## Small molecules identified in whole lizard and lizard head sold as food

Lizard material, both whole animals and heads, was extracted with ethanol and analysed by reversed-phase liquid chromatography with tandem mass spectrometry in positive ion mode. Compounds were named by matching their fragmentation spectra to reference libraries, so only molecules with good library spectra appear.

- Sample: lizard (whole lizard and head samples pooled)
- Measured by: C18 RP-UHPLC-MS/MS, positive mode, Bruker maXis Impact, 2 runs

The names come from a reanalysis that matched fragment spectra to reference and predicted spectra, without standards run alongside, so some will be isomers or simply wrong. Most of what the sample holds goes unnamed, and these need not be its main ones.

- Anserine; found in 2 of 2 runs
- Glycerophosphocholine; found in 2 of 2 runs
- Lumichrome; found in 2 of 2 runs
- N6-Succinyladenosine; found in 2 of 2 runs
- Riboflavin; found in 2 of 2 runs
- Tryptophan; found in 2 of 2 runs
- Tyrosine; found in 2 of 2 runs
- Creatine; found in 1 of 2 runs

Anserine and creatine are typical of vertebrate muscle, where anserine acts as a histidine dipeptide buffer and creatine as an energy store. Lumichrome is a light-induced breakdown product of riboflavin, which was also identified.